# ces3 Carboxylic ester hydrolase in Danio rerio

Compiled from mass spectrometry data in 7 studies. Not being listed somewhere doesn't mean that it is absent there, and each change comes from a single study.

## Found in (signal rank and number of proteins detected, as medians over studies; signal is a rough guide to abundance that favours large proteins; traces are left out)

- sperm [no. 220 of 4700 (1 study)]
- atrium [no. 1000 of 5300 (1 study)]
- liver [no. 1000 of 5200 (1 study)]
- heart [no. 520 of 1200 (1 study)]
- heart atrium [no. 480 of 830 (1 study)]
- ventricle [no. 1300 of 5000 (1 study)]
- eye [no. 1200 of 2700 (1 study)]
- larval trunk [no. 3400 of 5700 (1 study)]